== OSJNBa0031O09.02 OSJNBa0031O09.02 in Oryza sativa ==

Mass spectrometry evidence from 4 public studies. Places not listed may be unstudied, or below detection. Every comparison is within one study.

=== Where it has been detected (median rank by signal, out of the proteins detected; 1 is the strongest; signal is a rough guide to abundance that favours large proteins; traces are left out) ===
• shoot (Oryza sativa with Rhizoctonia solani)  rank 820 of 4300 (1 study)
• shoot  rank 850 of 4300 (1 study)
• seedling  rank 2500 of 4200 (1 study)
• leaf  rank 4300 of 8200 (2 studies, 1500 to 7200)

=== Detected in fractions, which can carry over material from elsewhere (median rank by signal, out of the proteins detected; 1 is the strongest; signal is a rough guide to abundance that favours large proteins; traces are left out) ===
• shoot, extracellular vesicles  rank 170 of 3900 (1 study)
• shoot, extracellular vesicles (Oryza sativa with Rhizoctonia solani)  rank 160 of 3300 (1 study)